**Proteins of Chlamydomonas reinhardtii thylakoid membranes separated by blue-native gel, wild type and lpa2 mutant pooled [1-425 of 1275]**

Thylakoid membranes were purified on sucrose gradients from Chlamydomonas reinhardtii wild-type cells and an lpa2 insertion mutant grown in acetate medium under low light. The membranes were solubilized with mild detergent, and their protein complexes were separated by blue-native gel electrophoresis. Each lane was cut into slices and analysed by mass spectrometry. LPA2 is an auxiliary factor for photosystem II assembly, and the mutant accumulates less photosystem II.

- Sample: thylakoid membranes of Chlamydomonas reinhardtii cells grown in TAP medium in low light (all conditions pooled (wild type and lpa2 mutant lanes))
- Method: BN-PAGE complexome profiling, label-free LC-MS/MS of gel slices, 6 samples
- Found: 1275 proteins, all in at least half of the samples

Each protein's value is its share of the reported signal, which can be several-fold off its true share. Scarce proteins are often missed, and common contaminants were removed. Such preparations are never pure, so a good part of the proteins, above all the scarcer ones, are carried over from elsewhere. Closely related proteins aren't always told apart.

Cre-1.g2717034.t1.p1: 5.5%; Cre-1.g2717041.t1.p1: 5.2%; PSBO: 3%; ATP1A: 3%; LHCBM1: 3%; Chlorophyll a-b binding protein CP29 (Lhcb4): 2.9%; LHCBM7: 2.5%; LHCBM3: 2.3%; Chlorophyll a-b binding protein, chloroplastic (CHLRE_06g285250v5): 2.3%; Chlorophyll a-b binding protein, chloroplastic (CHLRE_06g284250v5): 2%; Oxygen-evolving enhancer protein 3, chloroplastic (PSBQ): 1.9%; Cre-1.g2717002.t1.p1: 1.9%; Cre-1.g2717000.t1.p1: 1.8%; Oxygen-evolving enhancer protein 2, chloroplastic (PSBP): 1.8%; LHCB5: 1.7%; LHCBM5: 1.6%; Cre-1.g2716963.t1.p1: 1.6%; Chlorophyll a-b binding protein, chloroplastic (CHLRE_06g283950v5): 1.4%; ACH1: 1.3%; Cre-1.g2716961.t1.p1: 1.3%; Photosystem I reaction center subunit II, chloroplastic (psaD): 1.2%; LHCA6: 1.1%; Cre-1.g2716989.t1.p1: 1.1%; LHCA1: 1.1%.
Photosystem I reaction center subunit III, chloroplastic (PSAF): 1.1%; NAD(P) transhydrogenase, mitochondrial (CHLRE_01g054500v5): 1%; LHCA5: 1%; LHCA7: 1%; LHCA8: 0.94%; ASA1: 0.93%; Chlorophyll a-b binding protein, chloroplastic (CHLRE_07g344950v5): 0.84%; Cre-1.g2717038.t1.p1: 0.8%; ATP synthase gamma chain, chloroplastic (ATPC): 0.8%; Cre-1.g2716987.t1.p1: 0.76%; Geranylgeranyl diphosphate reductase, chloroplastic (CHLRE_01g050950v5): 0.68%; Mitochondrial substrate carrier protein (CHLRE_16g672650v5): 0.66%; QCR2: 0.66%; Photosystem I reaction center subunit VI, chloroplastic (PSAH): 0.64%; Cre-1.g2716983.t1.p1: 0.62%; ASA2: 0.56%; LHCA2: 0.52%; Flagellar associated protein (CHLRE_02g081050v5): 0.51%; Uncharacterized protein (CHLRE_09g392867v5): 0.51%; ATP synthase delta chain, chloroplastic (ATPD): 0.5%; ATP3: 0.48%; LHCA4: 0.48%; Uncharacterized protein (CHLRE_07g338050v5): 0.47%; ATP synthase subunit b', chloroplastic (ATPF2): 0.46%.
mitochondrial processing peptidase (CHLRE_12g523850v5): 0.43%; Cre-1.g2716990.t1.p1: 0.43%; CR057 protein (CHLRE_03g172300v5): 0.4%; Cre-1.g2717046.t1.p1: 0.4%; Uncharacterized protein (CHLRE_13g581600v5): 0.39%; LHCA3: 0.39%; Photosystem II protein PSBR, chloroplastic (PSBR): 0.36%; Uncharacterized protein (CHLRE_01g013700v5): 0.34%; FHL2: 0.32%; Rhodanese domain-containing protein (CHLRE_12g497300v5): 0.32%; CPN60C: 0.31%; Photosystem I reaction center subunit V, chloroplastic (PSAG): 0.3%; Uncharacterized protein (CHLRE_06g263250v5): 0.3%; Cre-1.g2716995.t1.p1: 0.29%; Mitochondrial NADH:ubiquinone oxidoreductase 19 kDa subunit (CHLRE_09g416150v5): 0.28%; Cytochrome b6-f complex iron-sulfur subunit, chloroplastic (petC): 0.28%; 2-oxoglutarate dehydrogenase, mitochondrial (CHLRE_12g537200v5): 0.28%; Malate dehydrogenase (CHLRE_12g483950v5): 0.27%; ATP5: 0.27%; PSAL: 0.26%; Uncharacterized protein (CHLRE_05g241950v5): 0.25%; Cytochrome b6-f complex subunit petO, chloroplastic (PETO): 0.24%; Photosystem I reaction center subunit IV, chloroplastic (PSAE): 0.24%; FHL1: 0.24%.
Succinate dehydrogenase [ubiquinone] flavoprotein subunit, mitochondrial (CHLRE_14g619133v5): 0.23%; Elongation factor Tu, chloroplastic (CHLRE_06g263450v5): 0.22%; dihydrolipoyllysine-residue succinyltransferase (CHLRE_07g343700v5): 0.22%; COX2B: 0.22%; Low molecular mass early light-induced protein (CHLRE_03g199535v5): 0.21%; AAA1: 0.21%; H(+)-exporting diphosphatase (CHLRE_09g394436v5): 0.19%; Uncharacterized protein (CHLRE_12g535950v5): 0.17%; SDH2: 0.17%; Mitochondrial substrate carrier protein (CHLRE_15g641200v5): 0.16%; FAD-binding domain-containing protein (CHLRE_16g690431v5): 0.16%; Methyltransferase (CHLRE_12g500500v5): 0.15%; PSAN: 0.15%; Photosystem I reaction center subunit psaK, chloroplastic (PSAK): 0.15%; Cre-1.g2717017.t1.p1: 0.15%; Uncharacterized protein (CHLRE_06g278255v5): 0.15%; Uncharacterized protein (CHLRE_01g002500v5): 0.15%; Magnesium-protoporphyrin IX monomethyl ester [oxidative] cyclase 1, chloroplastic (CRD1): 0.14%; Cre-1.g2716972.t1.p1: 0.14%; NAD(P)-binding domain-containing protein (CHLRE_06g269050v5): 0.14%; adenylate kinase (CHLRE_12g557600v5): 0.14%; Protochlorophyllide reductase, chloroplastic (PORA): 0.14%; Lipoxygenase (CHLRE_12g512300v5): 0.13%; methylmalonate-semialdehyde dehydrogenase (CoA acylating) (CHLRE_16g675650v5): 0.13%.
Uncharacterized protein (CHLRE_09g393200v5): 0.13%; ACS3: 0.12%; Cre-1.g2717040.t1.p1: 0.12%; TIC110: 0.11%; MDH1: 0.11%; Cre-1.g2716960.t1.p1: 0.11%; Cre-1.g2717030.t1.p1: 0.11%; ATP4: 0.11%; Putative NADH:ubiquinone oxidoreductase 39 kDa subunit (CHLRE_10g434450v5): 0.11%; PDS1: 0.11%; Cre-1.g2717021.t1.p1: 0.11%; TEF3: 0.11%; Uncharacterized protein (CHLRE_17g721300v5): 0.1%; Cre-1.g2716979.t1.p1: 0.1%; Uncharacterized protein (CHLRE_18g750047v5): 0.1%; COX90: 0.1%; Maintenance of Photosystem II under High light 2 C-terminal domain-containing protein (CHLRE_06g256250v5): 0.1%; PPX1: 0.098%; formate C-acetyltransferase (CHLRE_01g044800v5): 0.098%; Uncharacterized protein (CHLRE_02g079800v5): 0.097%; Cre-1.g000035.t1.p1: 0.095%; ADP-ribosylglycohydrolase (CHLRE_11g477950v5): 0.095%; Uncharacterized protein (CHLRE_11g467535v5): 0.094%; TPM domain-containing protein (CHLRE_03g182150v5): 0.093%.
Cre-1.g2716959.t1.p1: 0.092%; Ferredoxin--NADP reductase, chloroplastic (CHLRE_11g476750v5): 0.091%; SDH3: 0.091%; peptidylprolyl isomerase (CHLRE_03g189800v5): 0.091%; IDH2: 0.09%; Uncharacterized protein (CHLRE_02g081250v5): 0.089%; Cyanobacterial aminoacyl-tRNA synthetase CAAD domain-containing protein (CHLRE_10g433950v5): 0.089%; Uncharacterized protein (CHLRE_02g093650v5): 0.089%; CTH1: 0.088%; ICL1: 0.086%; DLD1: 0.086%; Uncharacterized protein (CHLRE_06g255100v5): 0.085%; OMT2: 0.083%; Sugar phosphate transporter domain-containing protein (CHLRE_01g045550v5): 0.083%; CYC1: 0.083%; Uncharacterized protein (CHLRE_01g051500v5): 0.081%; RIP1: 0.081%; PHB2: 0.078%; MAS1: 0.078%; THF1: 0.076%; Citrate synthase (CHLRE_03g149100v5): 0.076%; Cre02.g088200.t1.2: 0.076%; COX5C: 0.075%; Plastid lipid-associated protein/fibrillin conserved domain-containing protein (CHLRE_07g325736v5): 0.075%.
CAT1: 0.074%; Uncharacterized protein (CHLRE_09g395350v5): 0.073%; Mitochondrial carrier protein (CHLRE_02g094250v5): 0.073%; PHB1: 0.072%; Uncharacterized protein (CHLRE_12g556250v5): 0.071%; Uncharacterized protein (CHLRE_13g573400v5): 0.07%; Uncharacterized protein (CHLRE_10g452350v5): 0.07%; NADH dehydrogenase subunit 7 (CHLRE_09g405850v5): 0.07%; Uncharacterized protein (CHLRE_05g243800v5): 0.069%; Uncharacterized protein (CHLRE_07g321400v5): 0.068%; ATP6: 0.066%; Uncharacterized protein (CHLRE_09g402300v5): 0.066%; CAG3: 0.065%; NADH:ubiquinone oxidoreductase 24 kD subunit (CHLRE_10g450400v5): 0.064%; Photosystem II stability/assembly factor (CHLRE_06g273700v5): 0.062%; Glycine cleavage system P protein (CHLRE_12g534800v5): 0.062%; NADH dehydrogenase [ubiquinone] flavoprotein 1, mitochondrial (CHLRE_10g422600v5): 0.062%; AGT1: 0.061%; NIP1: 0.061%; Fatty acid photodecarboxylase, chloroplastic (FAP): 0.061%; Uncharacterized protein (CHLRE_13g567600v5): 0.06%; Uncharacterized protein (CHLRE_06g293850v5): 0.059%; Cytochrome c peroxidase, mitochondrial (CHLRE_09g401886v5): 0.059%; Uncharacterized protein (CHLRE_07g349200v5): 0.057%.
Cyanobacterial aminoacyl-tRNA synthetase CAAD domain-containing protein (CHLRE_05g233950v5): 0.056%; Uncharacterized protein (CHLRE_03g164000v5): 0.055%; QCR7: 0.055%; NADH dehydrogenase [ubiquinone] iron-sulfur protein 4, mitochondrial (CHLRE_03g146247v5): 0.054%; Uncharacterized protein (CHLRE_06g304350v5): 0.054%; Uncharacterized protein (CHLRE_06g250100v5): 0.054%; Uncharacterized protein (CHLRE_16g696000v5): 0.053%; NDA2: 0.053%; AAA+ ATPase domain-containing protein (CHLRE_03g144967v5): 0.053%; 3-oxoacyl-[acyl-carrier-protein] reductase (CHLRE_12g495850v5): 0.053%; Uncharacterized protein (CHLRE_11g467400v5): 0.053%; Cre-1.g2716994.t1.p1: 0.052%; TEF4: 0.052%; Aspartate aminotransferase (CHLRE_06g257950v5): 0.052%; Uncharacterized protein (CHLRE_12g499800v5): 0.052%; SHMT1: 0.051%; PGK1: 0.051%; COX2A: 0.051%; BIP1: 0.048%; PDC1: 0.047%; D-lactate dehydrogenase (cytochrome) (CHLRE_06g288700v5): 0.047%; Plant heme peroxidase family profile domain-containing protein (CHLRE_05g233900v5): 0.046%; GTP-binding protein YPTC1 (YPTC1): 0.045%; TOC75: 0.045%.
Oxidoreductase FAD/NAD(P)-binding domain-containing protein (CHLRE_11g481126v5): 0.045%; Uncharacterized protein (CHLRE_12g490500v5): 0.044%; Peroxisomal biogenesis factor 11 (CHLRE_06g263300v5): 0.044%; Aldehyde dehydrogenase domain-containing protein (CHLRE_12g500150v5): 0.044%; NADH:ubiquinone oxidoreductase subunit 10 (CHLRE_12g492300v5): 0.044%; AAT1: 0.043%; Ribulose bisphosphate carboxylase small subunit, chloroplastic 2 (RBCS2/RBCS1): 0.043%; NADH:ubiquinone oxidoreductase B14 subunit (CHLRE_12g555250v5): 0.042%; MDH3: 0.041%; DXS1: 0.041%; EF-hand domain-containing protein (CHLRE_01g016300v5): 0.041%; Magnesium-protoporphyrin IX methyltransferase C-terminal domain-containing protein (CHLRE_12g498550v5): 0.04%; Fructose-bisphosphate aldolase 1, chloroplastic (ALDCHL): 0.04%; Uncharacterized protein (CHLRE_10g430000v5): 0.04%; Rhodanese domain-containing protein (CHLRE_05g247450v5): 0.04%; NmrA-like domain-containing protein (CHLRE_02g142146v5): 0.04%; Cytochrome P450 (CHLRE_01g027550v5): 0.039%; PGM1: 0.038%; NADH:ubiquinone oxidoreductase 30kDa subunit domain-containing protein (CHLRE_07g327400v5): 0.038%; Uncharacterized protein (CHLRE_12g483850v5): 0.037%; Glyceraldehyde-3-phosphate dehydrogenase A, chloroplastic (GAPA): 0.037%; QCR9: 0.036%; SCL1: 0.036%; CIS1: 0.035%.
Acetyltransferase component of pyruvate dehydrogenase complex (CHLRE_09g386735v5): 0.035%; Uncharacterized protein (CHLRE_16g659700v5): 0.035%; NAD(P)H dehydrogenase (quinone) (CHLRE_10g456050v5): 0.035%; Uncharacterized protein (CHLRE_06g278179v5): 0.035%; TAT2: 0.035%; DUF1499 domain-containing protein (CHLRE_11g468750v5): 0.035%; PDZ domain-containing protein (CHLRE_01g031100v5): 0.035%; Succinate--CoA ligase [ADP-forming] subunit beta, mitochondrial (CHLRE_17g703700v5): 0.034%; NADH:ubiquinone oxidoreductase subunit 8 (CHLRE_12g496750v5): 0.034%; Dihydrolipoamide acetyltransferase component of pyruvate dehydrogenase complex (CHLRE_03g158900v5): 0.033%; AST1: 0.033%; SAH1: 0.032%; Adenylosuccinate lyase (CHLRE_13g565450v5): 0.032%; ADH1: 0.032%; Uncharacterized protein (CHLRE_06g294950v5): 0.032%; Mitochondrial NADH:ubiquinone oxidoreductase 16 kDa subunit (CHLRE_08g378050v5): 0.032%; Plastocyanin, chloroplastic (PETE): 0.032%; CAG1: 0.031%; NAD(P)-binding domain-containing protein (CHLRE_06g274650v5): 0.031%; Thiamine thiazole synthase, chloroplastic (THI1): 0.03%; Uncharacterized protein (CHLRE_10g418450v5): 0.03%; COX13: 0.03%; thioredoxin-dependent peroxiredoxin (CHLRE_17g743897v5): 0.03%; Golgi apparatus protein 1 (CHLRE_12g512000v5): 0.029%.
Tubulin beta-1/beta-2 chain (TUBB1): 0.029%; NADH dehydrogenase [ubiquinone] 1 alpha subcomplex subunit 12 (CHLRE_11g467767v5): 0.029%; CPN10: 0.029%; DHC1: 0.028%; AIG1-type G domain-containing protein (CHLRE_17g734300v5): 0.028%; DVR1: 0.028%; GAP1: 0.027%; Uncharacterized protein (CHLRE_07g349350v5): 0.027%; UCP1: 0.027%; TOM40: 0.027%; APE1: 0.027%; Mitochondrial NADH:ubiquinone oxidoreductase 23 kDa subunit (CHLRE_14g617826v5): 0.027%; QCR8: 0.026%; Calreticulin (CRT2): 0.026%; Peptidyl-prolyl cis-trans isomerase (CHLRE_13g588100v5): 0.026%; Mitochondrial NADH:ubiquinone oxidoreductase 19 kDa subunit (CHLRE_02g100200v5): 0.026%; Rhodanese domain-containing protein (CHLRE_13g602650v5): 0.026%; Transmembrane 9 superfamily member (CHLRE_10g439850v5): 0.026%; Uncharacterized protein (CHLRE_12g484700v5): 0.025%; Uncharacterized protein (CHLRE_17g722750v5): 0.025%; TAL1: 0.024%; NADH:flavin oxidoreductase/NADH oxidase N-terminal domain-containing protein (CHLRE_17g727300v5): 0.024%; TIC40: 0.024%; PDH1: 0.024%.
Phototropin (PHOT): 0.024%; Uncharacterized protein (CHLRE_12g549350v5): 0.024%; Uncharacterized protein (CHLRE_08g372100v5): 0.024%; ACA3: 0.024%; FOX1: 0.023%; Uncharacterized protein (CHLRE_03g146167v5): 0.023%; Long-chain-fatty-acid--CoA ligase (CHLRE_13g566650v5): 0.023%; TRK1: 0.022%; Uncharacterized protein (CHLRE_12g532100v5): 0.022%; Cre-2.g801492.t1.p1: 0.022%; SRCR domain-containing protein (CHLRE_04g231222v5): 0.022%; methionine synthase (CHLRE_06g250902v5): 0.022%; NADH dehydrogenase [ubiquinone] 1 alpha subcomplex subunit 13 (CHLRE_16g664600v5): 0.021%; RPP0: 0.021%; Putative NADH:ubiquinone oxidoreductase 17.8 kDa subunit (CHLRE_12g555150v5): 0.021%; Uncharacterized protein (CHLRE_01g042200v5): 0.021%; ACS1: 0.021%; Peptidase S9 prolyl oligopeptidase catalytic domain-containing protein (CHLRE_10g423300v5): 0.021%; NADH:ubiquinone oxidoreductase 20,9 kD-like subunit (CHLRE_06g267200v5): 0.021%; Uncharacterized protein (CHLRE_11g478800v5): 0.021%; ATP15: 0.021%; Elongation factor Tu (CHLRE_06g259150v5): 0.021%; RCK N-terminal domain-containing protein (CHLRE_04g220200v5): 0.02%; RRM domain-containing protein (CHLRE_09g392350v5): 0.02%.
MGE1: 0.02%; NADH:ubiquinone oxidoreductase 13 kD-like subunit (CHLRE_03g178250v5): 0.02%; LysM domain-containing protein (CHLRE_09g393765v5): 0.02%; Uncharacterized protein (CHLRE_06g300550v5): 0.02%; SCY1: 0.02%; GPR1/FUN34/yaaH family protein (CHLRE_17g702950v5): 0.019%; Inner membrane ALBINO3-like protein 2, chloroplastic (ALB3.2): 0.019%; Cre-2.g801495.t1.p1: 0.019%; Fructose-1,6-bisphosphatase (CHLRE_07g338451v5): 0.019%; Golgi apparatus protein 1 (CHLRE_01g005050v5): 0.019%; Dihydrolipoyl dehydrogenase (CHLRE_01g016514v5): 0.019%; Uncharacterized protein (CHLRE_05g240800v5): 0.018%; Elongation factor Tu, chloroplastic (CHLRE_12g516200v5): 0.018%; Uncharacterized protein (CHLRE_12g492350v5): 0.018%; FUM1: 0.018%; NAD-dependent epimerase/dehydratase domain-containing protein (CHLRE_03g199150v5): 0.018%; Uncharacterized protein (CHLRE_08g361850v5): 0.018%; Chloroplast Flu-like protein long form (CHLRE_10g460050v5): 0.018%; ELI2: 0.018%; Mitochondrial NADH:ubiquinone oxidoreductase 18 kDa subunit (CHLRE_13g568800v5): 0.018%; Uncharacterized protein (CHLRE_06g280650v5): 0.017%; Uncharacterized protein (CHLRE_01g010400v5): 0.017%; Uncharacterized protein (CHLRE_12g519300v5): 0.017%; Uncharacterized protein (CHLRE_03g183100v5): 0.017%.
IDH3: 0.017%; CR008 protein (CHLRE_03g169900v5): 0.017%; Translocase of chloroplast 34 homolog, chloroplastic (TOC34): 0.016%; Tubulin alpha-1 chain (TUBA1): 0.016%; peptidylprolyl isomerase (CHLRE_12g530300v5): 0.016%; Peptidyl-prolyl cis-trans isomerase (CHLRE_01g002300v5): 0.016%; PCK1: 0.016%; PSBP3: 0.016%; Uncharacterized protein (CHLRE_05g242400v5): 0.016%; Uncharacterized protein (CHLRE_10g434200v5): 0.015%; Uncharacterized protein (CHLRE_03g145507v5): 0.015%; GPR1/FUN34/yaaH family protein (CHLRE_17g700750v5): 0.015%; NADH:ubiquinone reductase (non-electrogenic) (CHLRE_05g232200v5): 0.015%; AAA+ ATPase domain-containing protein (CHLRE_07g352350v5): 0.015%; FTT2: 0.015%; GPX1: 0.015%; Uncharacterized protein (CHLRE_12g537050v5): 0.015%; Ras-related protein YPTC6 (YPTC6): 0.014%; Uncharacterized protein (CHLRE_13g581650v5): 0.014%; NADH dehydrogenase [ubiquinone] 1 beta subcomplex subunit 9 (CHLRE_11g467668v5): 0.014%; Mitochondrial proton/calcium exchanger protein (CHLRE_15g639150v5): 0.014%; acetyl-CoA carboxytransferase (CHLRE_12g519100v5): 0.014%; Cytochrome b6-f complex subunit 7, chloroplastic (petM): 0.014%; Uncharacterized protein (CHLRE_03g164700v5): 0.014%.
14-3-3-like protein (FTT1): 0.014%; Uncharacterized protein (CHLRE_09g390763v5): 0.014%; Uncharacterized protein (CHLRE_01g007850v5): 0.014%; Mitochondrial NADH:ubiquinone oxidoreductase 13 kDa subunit (CHLRE_03g204650v5): 0.013%; Carboxypeptidase (CHLRE_17g734900v5): 0.013%; COX3: 0.013%; YdbS-like PH domain-containing protein (CHLRE_08g358540v5): 0.013%; NADH:ubiquinone oxidoreductase B8 subunit (CHLRE_16g679500v5): 0.013%; TGD2: 0.013%; Mitochondrial NADH:ubiquinone oxidoreductase 10 kDa subunit (CHLRE_13g571150v5): 0.013%; Uncharacterized protein (CHLRE_16g695050v5): 0.013%; FAD7: 0.013%; Uncharacterized protein (CHLRE_01g014000v5): 0.013%; HSP90B: 0.013%; Lipoyl-binding domain-containing protein (CHLRE_03g185600v5): 0.013%; S-adenosylmethionine synthase (METM): 0.013%; Uncharacterized protein (CHLRE_01g020305v5): 0.013%; peptidylprolyl isomerase (CHLRE_16g675550v5): 0.013%; GPR1/FUN34/yaaH family protein (CHLRE_17g702900v5): 0.013%; Uncharacterized protein (CHLRE_05g233305v5): 0.013%; Band 7 domain-containing protein (CHLRE_19g750847v5): 0.013%; H(+)-transporting two-sector ATPase (CHLRE_10g461050v5): 0.013%; NAD(P)H dehydrogenase (quinone) (CHLRE_10g456000v5): 0.013%; Uncharacterized protein (CHLRE_03g179800v5): 0.013%.
RPL4: 0.013%; ZDS1: 0.013%; Uncharacterized protein (CHLRE_13g602450v5): 0.012%; Uncharacterized protein (CHLRE_08g379200v5): 0.012%; PGH1: 0.012%; Nucleoside diphosphate kinase (CHLRE_16g650550v5): 0.012%; Uncharacterized protein (CHLRE_06g249750v5): 0.012%; Uncharacterized protein (CHLRE_14g630847v5): 0.012%; MDH5: 0.012%; HSP90C: 0.012%; SCP2 domain-containing protein (CHLRE_14g633550v5): 0.012%; QCR10: 0.012%; ASN1: 0.012%; CHLG: 0.011%; Uncharacterized protein (CHLRE_11g467640v5): 0.011%; GTP-binding protein YPTC5 (YPTC5): 0.011%; ARL6: 0.011%; MRP2: 0.011%; Acetohydroxy-acid reductoisomerase (CHLRE_10g434750v5): 0.011%; Aminomethyltransferase (CHLRE_03g193750v5): 0.011%; Uncharacterized protein (CHLRE_12g501550v5): 0.011%; Uncharacterized protein (CHLRE_05g240300v5): 0.011%; PsbP C-terminal domain-containing protein (CHLRE_07g328200v5): 0.011%; PDC2: 0.011%.
FSD1: 0.011%; Vacuolar proton pump subunit B (CHLRE_02g076350v5): 0.011%; Mitochondrial glycoprotein (CHLRE_10g447100v5): 0.011%; ACP1: 0.011%; SBP1: 0.011%; MSD2: 0.011%; TOM20: 0.011%; Uncharacterized protein (CHLRE_09g411200v5): 0.011%; Protein kinase domain-containing protein (CHLRE_12g483650v5): 0.011%; SGA1: 0.011%; Uncharacterized protein (CHLRE_17g707900v5): 0.011%; Plastid lipid-associated protein/fibrillin conserved domain-containing protein (CHLRE_12g534250v5): 0.01%; BTA1: 0.01%; Dynein axonemal heavy chain 7 (CHLRE_02g141606v5): 0.01%; Peptidyl-prolyl cis-trans isomerase (CHLRE_12g544150v5): 0.01%; Long-chain-fatty-acid--CoA ligase (CHLRE_03g182050v5): 0.01%; Peptidyl-prolyl cis-trans isomerase (CHLRE_12g495951v5): 0.01%; CoA carboxyltransferase N-terminal domain-containing protein (CHLRE_12g484000v5): 0.01%; Uncharacterized protein (CHLRE_06g251400v5): 0.01%; Cre-1.g2717008.t1.p1: 0.0099%; Lipid desaturase domain-containing protein (CHLRE_16g673001v5): 0.0099%; LrgB-like protein (CHLRE_09g394850v5): 0.0099%; Long-chain-fatty-acid--CoA ligase (CHLRE_12g507400v5): 0.0099%; DLA3: 0.0099%.
Uncharacterized protein (CHLRE_03g177350v5): 0.0098%; Histone H4 (H4-I): 0.0098%; ABM domain-containing protein (CHLRE_12g519050v5): 0.0098%; Glucose-1-phosphate adenylyltransferase (CHLRE_13g567950v5): 0.0097%; Cre-1.g2717031.t1.p1: 0.0094%; Uncharacterized protein (CHLRE_13g576760v5): 0.0094%; AAA+ ATPase domain-containing protein (CHLRE_13g568400v5): 0.0094%; Uncharacterized protein (CHLRE_03g206450v5): 0.0093%; Uncharacterized protein (CHLRE_36g759747v5): 0.0093%; Uncharacterized protein (CHLRE_05g247950v5): 0.0093%; Armadillo-like repeats domain-containing protein (CHLRE_09g402950v5): 0.0092%; PsbP C-terminal domain-containing protein (CHLRE_03g198950v5): 0.0092%; Methyl-accepting transducer domain-containing protein (CHLRE_07g334900v5): 0.0092%; Uncharacterized protein (CHLRE_09g390604v5): 0.0092%; IDH1: 0.0091%; GDH2: 0.009%; Uncharacterized protein (CHLRE_09g416800v5): 0.009%.

Values are each protein's share of the total intensity, not absolute amounts. The most abundant proteins are the light-harvesting antenna of both photosystems (LHCBM, CP29, LHCB5 and several LHCA proteins), the lumenal oxygen-evolving enhancers PSBO, PSBP and PSBQ, photosystem I subunits, and the chloroplast ATP synthase. Several prominent identifiers of the Cre-1.g2716xxx/g2717xxx type carry no name; they probably correspond to chloroplast-encoded proteins. Mitochondrial proteins rank high as well, including ATP synthase subunits, NAD(P) transhydrogenase and QCR2, which shows that mitochondrial membranes co-purified with the thylakoids.